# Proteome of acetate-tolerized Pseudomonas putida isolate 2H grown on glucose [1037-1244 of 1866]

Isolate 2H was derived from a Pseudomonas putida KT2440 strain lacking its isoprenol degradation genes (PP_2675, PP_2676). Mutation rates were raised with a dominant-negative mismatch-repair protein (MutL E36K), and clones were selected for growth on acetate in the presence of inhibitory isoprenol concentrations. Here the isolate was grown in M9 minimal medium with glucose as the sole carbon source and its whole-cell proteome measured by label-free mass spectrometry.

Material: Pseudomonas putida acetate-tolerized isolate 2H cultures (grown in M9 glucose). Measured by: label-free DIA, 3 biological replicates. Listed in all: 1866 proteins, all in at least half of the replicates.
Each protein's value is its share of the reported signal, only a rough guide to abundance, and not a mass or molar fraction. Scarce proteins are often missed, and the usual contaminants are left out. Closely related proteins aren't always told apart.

| Rank | Gene | Accession | Protein | Abundance (ppm) |
| --- | --- | --- | --- | --- |
| 1037 | PP_0017 | Q88RW2 | Transcriptional regulator MvaT, P16 subunit, putative | 110 |
| 1038 | trmJ | Q88PL1 | tRNA (cytidine/uridine-2'-O-)-methyltransferase TrmJ | 110 |
| 1039 | pip | Q88D01 | Proline iminopeptidase | 110 |
| 1040 | PP_4849 | Q88DH6 | DnaK protein, putative | 100 |
| 1041 | PP_1358 | Q88N58 | Heme iron utilization protein | 100 |
| 1042 | sspA | Q88N92 | Stringent starvation protein A | 100 |
| 1043 | PP_0891 | Q88PF9 | Lipid/polyisoprenoid-binding YceI-like domain-containing protein | 100 |
| 1044 | kdsA2 | Q88LX0 | 2-dehydro-3-deoxyphosphooctonate aldolase 2 | 100 |
| 1045 | PP_1475 | Q88MU3 | CAIB/BAIF family protein | 100 |
| 1046 | selB | Q88QJ7 | Selenocysteine-specific translation elongation factor | 100 |
| 1047 | PP_2129 | Q88L08 | MOSC domain-containing protein | 100 |
| 1048 | PP_0747 | Q88PV1 | Hypoxanthine phosphoribosyltransferase, putative | 100 |
| 1049 | apt | Q88F33 | Adenine phosphoribosyltransferase | 100 |
| 1050 | nlpD | Q88ME9 | Lipoprotein NlpD | 100 |
| 1051 | PP_4067 | Q88FM2 | Acetyl-CoA carboxylase, biotin carboxylase, putative | 100 |
| 1052 | PP_2238 | Q88KQ2 | Peptidase, M24 family protein | 100 |
| 1053 | PP_1494 | Q88MS4 | Response regulator/GGDEF domain protein | 100 |
| 1054 | PP_3107 | Q88I92 | DUF1795 domain-containing protein | 100 |
| 1055 | PP_4872 | Q88DF3 | UPF0313 protein PP_4872 | 100 |
| 1056 | PP_1910 | Q88LM0 | Large ribosomal RNA subunit accumulation protein YceD | 100 |
| 1057 | PP_0893 | Q88PF7 | ThiJ/PfpI family protein | 100 |
| 1058 | PP_4939 | Q88D88 | Glycosyltransferase family 2 protein | 100 |
| 1059 | PP_0127 | Q88RK2 | Thiol:disulfide interchange protein | 100 |
| 1060 | PP_3497 | Q88H64 | Peptidase, U32 family | 100 |
| 1061 | phoQ | Q88NM0 | Histidine kinase | 100 |
| 1062 | thyA | Q88CN9 | Thymidylate synthase | 100 |
| 1063 | metW | Q88CT2 | Methionine biosynthesis protein | 100 |
| 1064 | cmaX | Q88L50 | CmaX protein | 100 |
| 1065 | iscA | Q88PK6 | Iron-binding protein IscA | 100 |
| 1066 | PP_3644 | Q88GS4 | Monooxygenase subunit, putative | 100 |
| 1067 | PP_0914 | Q88PD6 | GGDEF domain protein | 100 |
| 1068 | trmB | Q88CS7 | tRNA (guanine-N(7)-)-methyltransferase | 100 |
| 1069 | PP_0412 | Q88QS6 | Polyamine ABC transporter, periplasmic polyamine-binding protein | 100 |
| 1070 | PP_1104 | Q88NV0 | AotO-related protein | 100 |
| 1071 | acoA | Q88QD9 | Acetoin dehydrogenase, alpha subunit | 100 |
| 1072 | gmhB | Q88RS0 | D-glycero-beta-D-manno-heptose-1,7-bisphosphate 7-phosphatase | 99 |
| 1073 | PP_0584 | Q88QB0 | Methyl-accepting chemotaxis transducer | 99 |
| 1074 | PP_2189 | Q88KV0 | DUF883 domain-containing protein | 99 |
| 1075 | dapF | Q88CF3 | Diaminopimelate epimerase | 99 |
| 1076 | PP_1663 | Q88MB1 | Dehydrogenase | 99 |
| 1077 | PP_0228 | Q88RA5 | Serine acetyltransferase | 99 |
| 1078 | PP_1143 | Q88NR2 | 3-hydroxyisobutyrate dehydrogenase family protein | 98 |
| 1079 | lpxB | Q88MG7 | Lipid-A-disaccharide synthase | 98 |
| 1080 | darP | Q88PA9 | Dual-action ribosomal maturation protein DarP | 98 |
| 1081 | PP_1353 | Q88N63 | Small-conductance mechanosensitive channel | 98 |
| 1082 | PP_3707 | Q88GL4 | DUF6602 domain-containing protein | 98 |
| 1083 | PP_3415 | Q88HE5 | Transcriptional regulator, LacI family | 98 |
| 1084 | PP_2550 | Q88JU7 | Probable transcriptional regulatory protein PP_2550 | 98 |
| 1085 | eco | Q88IC7 | Ecotin | 98 |
| 1086 | PP_4018 | Q88FR5 | Acetyltransferase, GNAT family | 98 |
| 1087 | pqqB | Q88QV5 | Coenzyme PQQ synthesis protein B | 97 |
| 1088 | PP_4870 | Q88DF5 | Azurin | 97 |
| 1089 | PP_1481 | Q88MT7 | Betaine aldehyde dehydrogenase, putative | 97 |
| 1090 | estC | Q88NS7 | Carboxylesterase | 96 |
| 1091 | lpxD | Q88MH0 | UDP-3-O-acylglucosamine N-acyltransferase | 96 |
| 1092 | tesB | Q88DR1 | Acyl-CoA thioesterase II | 96 |
| 1093 | PP_1516 | Q88MQ4 | RND membrane fusion protein | 96 |
| 1094 | PP_5207 | Q88CH4 | ABC transporter, ATP-binding protein/permease protein, putative | 96 |
| 1095 | bioF | Q88QX1 | 8-amino-7-oxononanoate synthase | 95 |
| 1096 | PP_5331 | Q88C52 | Long-chain acyl-CoA thioester hydrolase family protein | 95 |
| 1097 | PP_4938 | Q88D89 | Glycosyl transferase, putative | 95 |
| 1098 | PP_1598 | Q88MH3 | Zinc metalloprotease | 95 |
| 1099 | metXS | Q88CT3 | Homoserine O-succinyltransferase | 94 |
| 1100 | PP_2258 | Q88KN2 | Sensory box protein | 94 |
| 1101 | PP_4950 | Q88D77 | Metalloprotease TldD/E C-terminal domain-containing protein | 94 |
| 1102 | PP_3186 | Q88I16 | Transcriptional activator, putative | 94 |
| 1103 | ccoP-2 | Q88F41 | Cbb3-type cytochrome c oxidase subunit | 93 |
| 1104 | PP_3638 | Q88GT0 | Acyl-CoA dehydrogenase, putative | 93 |
| 1105 | PP_3603 | Q88GW4 | Transcriptional regulator, GntR family | 93 |
| 1106 | engB | Q88RK5 | Probable GTP-binding protein EngB | 93 |
| 1107 | minE | Q88M43 | Cell division topological specificity factor | 92 |
| 1108 | cysM | Q88MC0 | Cysteine synthase | 92 |
| 1109 | braG | Q88NR8 | Branched-chain amino acid ABC transporter, ATP-binding protein | 92 |
| 1110 | astE | Q88EI7 | Succinylglutamate desuccinylase | 92 |
| 1111 | folC | Q88LD8 | Folylpolyglutamate synthetase | 92 |
| 1112 | trxC | Q88CW1 | Thioredoxin 2 | 91 |
| 1113 | PP_0841 | Q88PK9 | Rrf2 family protein | 91 |
| 1114 | aroQ1 | Q88QD4 | 3-dehydroquinate dehydratase 1 | 91 |
| 1115 | dusA | Q88KX0 | tRNA-dihydrouridine(20/20a) synthase | 91 |
| 1116 | ihfA | P0A126 | Integration host factor subunit alpha | 91 |
| 1117 | lolD | Q88KY4 | Lipoprotein-releasing system ATP-binding protein LolD | 91 |
| 1118 | thiD | Q88DP2 | Phosphomethylpyrimidine kinase | 91 |
| 1119 | fleN | Q88EW0 | Site-determining protein | 91 |
| 1120 | PP_3922 | Q88G04 | SohB protein, peptidase U7 family | 90 |
| 1121 | PP_2487 | Q88K06 | Aldehyde dehydrogenase family protein | 90 |
| 1122 | rnc | Q88MY5 | Ribonuclease 3 | 90 |
| 1123 | PP_2337 | Q88KF3 | Aconitate isomerase | 90 |
| 1124 | dut | Q88C95 | Deoxyuridine 5'-triphosphate nucleotidohydrolase | 90 |
| 1125 | hemH | Q88PV4 | Ferrochelatase | 90 |
| 1126 | PP_4476 | Q88EI6 | Topoisomerase II | 89 |
| 1127 | PP_5322 | Q88C61 | Metal ion transporter, putative | 89 |
| 1128 | rnd | Q88E75 | Ribonuclease D | 89 |
| 1129 | exbD | Q88C76 | Ferric siderophore transport system, inner membrane protein ExbD | 89 |
| 1130 | rph | Q88C89 | Ribonuclease PH | 89 |
| 1131 | PP_4897 | Q88DD0 | N-acetylmuramoyl-L-alanine amidase | 88 |
| 1132 | PP_4221 | Q88F77 | Non-ribosomal peptide synthetase | 88 |
| 1133 | PP_0859 | Q88PJ1 | Carbon-nitrogen hydrolase family protein | 88 |
| 1134 | PP_2601 | Q88JP8 | Transcriptional regulator, IclR family | 88 |
| 1135 | PP_0201 | Q88RD1 | YbaK/aminoacyl-tRNA synthetase-associated domain-containing protein | 88 |
| 1136 | PP_0411 | Q88QS7 | Polyamine-transporting ATPase | 88 |
| 1137 | rnt | Q88NW8 | Ribonuclease T | 87 |
| 1138 | PP_3806 | Q88GB8 | Hydrolase, isochorismatase family | 87 |
| 1139 | PP_0592 | Q88QA2 | Oxidoreductase, short chain dehydrogenase/reductase family | 87 |
| 1140 | PP_2052 | Q88L83 | Hydrolase, haloacid dehalogenase-like family | 87 |
| 1141 | hemC | Q88RE5 | Porphobilinogen deaminase | 87 |
| 1142 | miaA | Q88DD2 | tRNA dimethylallyltransferase | 87 |
| 1143 | PP_4594 | Q88E72 | Cystathionine gamma-synthase, putative | 87 |
| 1144 | aroK | Q88CV1 | Shikimate kinase | 86 |
| 1145 | dapE | Q88MP5 | Succinyl-diaminopimelate desuccinylase | 86 |
| 1146 | recQ | Q88EE9 | ATP-dependent DNA helicase RecQ | 85 |
| 1147 | thiI | Q88CY4 | tRNA sulfurtransferase | 85 |
| 1148 | chev-2 | Q88L09 | Chemotaxis protein CheV | 85 |
| 1149 | pilH | Q88D37 | Type IV pili response regulator PilH | 85 |
| 1150 | PP_5114 | Q88CR6 | Ribosomal RNA small subunit methyltransferase D | 84 |
| 1151 | PP_0742 | Q88PV6 | Renalase | 84 |
| 1152 | PP_1372 | Q88N44 | AAA+ ATPase domain-containing protein | 84 |
| 1153 | PP_0743 | Q88PV5 | Conserved protein with NAD(P)-binding Rossmann-fold domain | 84 |
| 1154 | PP_0858 | Q88PJ2 | Aminotransferase, class I | 84 |
| 1155 | PP_1788 | Q88LY8 | Uncharacterized protein | 84 |
| 1156 | fadA | Q88L01 | 3-ketoacyl-CoA thiolase | 84 |
| 1157 | PP_3145 | Q88I56 | DUF3313 domain-containing protein | 83 |
| 1158 | PP_1289 | Q88NC3 | UPF0246 protein PP_1289 | 83 |
| 1159 | PP_4669 | Q88DZ9 | OmpA family protein | 83 |
| 1160 | hisI | Q88D15 | Phosphoribosyl-AMP cyclohydrolase | 83 |
| 1161 | PP_4562 | Q88EA4 | Uncharacterized protein | 82 |
| 1162 | PP_3742 | Q88GI1 | Glutathione S-transferase family protein | 82 |
| 1163 | PP_1821 | Q88LV6 | Glutathione S-transferase family protein | 81 |
| 1164 | PP_5165 | Q88CL5 | Lipoprotein, putative | 81 |
| 1165 | pcaD | Q88N36 | 3-oxoadipate enol-lactone hydrolase | 81 |
| 1166 | gloB | Q88FF3 | Hydroxyacylglutathione hydrolase | 81 |
| 1167 | PP_1070 | Q88NY3 | Amino acid ABC transporter, permease protein | 81 |
| 1168 | PP_4961 | Q88D66 | Lipoprotein, putative | 81 |
| 1169 | PP_5273 | Q88CA8 | Oxidoreductase, putative | 80 |
| 1170 | PP_5090 | Q88CU0 | Cell division protein | 80 |
| 1171 | PP_1775 | Q88M01 | Metallo-beta-lactamase family protein | 80 |
| 1172 | PP_0803 | Q88PP5 | Protein secretion ABC efflux system, membrane fusion protein | 80 |
| 1173 | PP_1959 | Q88LH3 | Uncharacterized protein | 79 |
| 1174 | PP_5153 | Q88CM7 | Fumarylacetoacetate hydrolase family protein | 79 |
| 1175 | smpB | Q88DT6 | SsrA-binding protein | 79 |
| 1176 | PP_4313 | Q88EY7 | Peptidyl-prolyl cis-trans isomerase | 79 |
| 1177 | petB | Q88N94 | Cytochrome b | 79 |
| 1178 | PP_3825 | Q88GA0 | DUF1883 domain-containing protein | 79 |
| 1179 | waaF | Q88QZ3 | Heptosyltransferase II | 79 |
| 1180 | PP_0712 | Q88PY6 | ADP/GDP-polyphosphate phosphotransferase | 78 |
| 1181 | PP_2130 | Q88L07 | Soluble lytic transglycosylase, putative | 78 |
| 1182 | cysP | Q88CK9 | Sulfate ABC transporter, periplasmic sulfate-binding protein | 78 |
| 1183 | PP_0423 | Q88QR5 | BPL/LPL catalytic domain-containing protein | 78 |
| 1184 | PP_0126 | Q88RK3 | Cytochrome c4 | 78 |
| 1185 | sspB | Q88N91 | Stringent starvation protein B | 78 |
| 1186 | PP_3804 | Q88GC0 | Metal ABC transporter substrate-binding protein | 78 |
| 1187 | PP_1822 | Q88LV5 | GST N-terminal domain-containing protein | 78 |
| 1188 | acsA2 | Q88DW6 | Acetyl-coenzyme A synthetase 2 | 77 |
| 1189 | PP_4770 | Q88DQ3 | DUF2076 domain-containing protein | 77 |
| 1190 | cmoA | Q88MX7 | Carboxy-S-adenosyl-L-methionine synthase | 77 |
| 1191 | surE | Q88MF1 | 5'-nucleotidase SurE | 77 |
| 1192 | queC | Q88NI3 | 7-cyano-7-deazaguanine synthase | 77 |
| 1193 | glpR | Q88NX9 | Glycerol-3-phosphate regulon repressor | 77 |
| 1194 | minC | Q88M41 | Probable septum site-determining protein MinC | 77 |
| 1195 | PP_5039 | Q88CZ0 | DUF924 domain-containing protein | 76 |
| 1196 | PP_4692 | Q88DX6 | Aminotransferase, class I | 75 |
| 1197 | PP_1207 | Q88NK0 | HIT domain-containing protein | 74 |
| 1198 | sdhE | Q88MZ4 | FAD assembly factor SdhE | 74 |
| 1199 | PP_1120 | Q88NT4 | Uncharacterized protein | 74 |
| 1200 | ruvA | Q88NJ1 | Holliday junction branch migration complex subunit RuvA | 74 |
| 1201 | murG | Q88N76 | UDP-N-acetylglucosamine--N-acetylmuramyl-(pentapeptide) pyrophosphoryl-undecaprenol N-acetylglucosamine transferase | 74 |
| 1202 | PP_5231 | Q88CF0 | Hydrolase, haloacid dehalogenase-like family | 73 |
| 1203 | rmd | Q88LX7 | Oxidoreductase Rmd | 73 |
| 1204 | PP_0799 | Q88PP9 | Porin, putative | 73 |
| 1205 | algW | Q88NB1 | HtrA-like protease AlgW | 73 |
| 1206 | PP_3796 | Q88GC8 | L-ornithine N5-oxygenase | 73 |
| 1207 | cdsA | Q88MH5 | Phosphatidate cytidylyltransferase | 73 |
| 1208 | hrpB | Q88DQ1 | ATP-dependent helicase HrpB | 73 |
| 1209 | PP_3100 | Q88I99 | Type VI secretion protein | 73 |
| 1210 | algT | Q88MZ1 | RNA polymerase sigma factor | 72 |
| 1211 | aruF | Q88EI2 | Arginine N-succinyltransferase | 72 |
| 1212 | PP_0768 | Q88PT0 | Response regulator/TPR domain protein | 72 |
| 1213 | ruvB | Q88NJ0 | Holliday junction branch migration complex subunit RuvB | 72 |
| 1214 | PP_4857 | Q88DG8 | Uncharacterized protein YhjG | 72 |
| 1215 | mcpG | Q88N45 | Methyl-accepting chemotaxis protein McpG | 72 |
| 1216 | aspC | Q88GK0 | Aspartate aminotransferase | 72 |
| 1217 | lptC | Q88P97 | Lipopolysaccharide export system protein LptC | 72 |
| 1218 | PP_5258 | Q88CC3 | Aldehyde dehydrogenase family protein | 71 |
| 1219 | PP_5229 | Q88CF2 | DUF484 family protein | 71 |
| 1220 | purN | Q88MB0 | Phosphoribosylglycinamide formyltransferase | 71 |
| 1221 | PP_3155 | Q88I46 | Outer membrane ferric siderophore receptor, putative | 71 |
| 1222 | gmhA | Q88N89 | Phosphoheptose isomerase | 71 |
| 1223 | tauD | Q88RA3 | Alpha-ketoglutarate-dependent taurine dioxygenase | 71 |
| 1224 | PP_0756 | Q88PU2 | Phospholipid/glycerol acyltransferase domain-containing protein | 71 |
| 1225 | rpmE | Q88CU3 | Large ribosomal subunit protein bL31 | 71 |
| 1226 | nudC | Q88FQ8 | NAD-capped RNA hydrolase NudC | 71 |
| 1227 | PP_4535 | Q88ED0 | DUF3732 domain-containing protein | 70 |
| 1228 | PP_3692 | Q88GM9 | RecF/RecN/SMC N-terminal domain-containing protein | 70 |
| 1229 | waaP | Q88QZ0 | Lipopolysaccharide core heptose(I) kinase | 70 |
| 1230 | glgB | Q88FN1 | 1,4-alpha-glucan branching enzyme GlgB | 69 |
| 1231 | fadD2 | Q88EB6 | Long-chain-fatty-acid--CoA ligase | 69 |
| 1232 | PP_4363 | Q88EU0 | Sensor histidine kinase/response regulator | 69 |
| 1233 | bioH | Q88QX0 | Biotin biosynthesis protein BioH | 69 |
| 1234 | PP_5100 | Q88CT0 | dITP/XTP pyrophosphatase | 69 |
| 1235 | ampC | Q88IX3 | Beta-lactamase | 68 |
| 1236 | ubiF | Q88CI4 | 2-octaprenyl-3-methyl-6-methoxy-1,4-benzoquinol hydroxylase | 68 |
| 1237 | fliM | Q88EU5 | Flagellar motor switch protein FliM | 68 |
| 1238 | PP_1209 | Q88NJ8 | Cold-shock domain family protein | 68 |
| 1239 | PP_0824 | Q88PM6 | Phosphate ABC transporter, periplasmic phosphate-binding protein, putative | 68 |
| 1240 | epd | Q88D63 | D-erythrose-4-phosphate dehydrogenase | 68 |
| 1241 | PP_1204 | Q88NK3 | Lipoprotein, putative | 67 |
| 1242 | lolB | Q88PX4 | Outer-membrane lipoprotein LolB | 67 |
| 1243 | PP_3909 | Q88G17 | Uncharacterized protein | 67 |
| 1244 | glgE | Q88FM9 | Alpha-1,4-glucan:maltose-1-phosphate maltosyltransferase | 67 |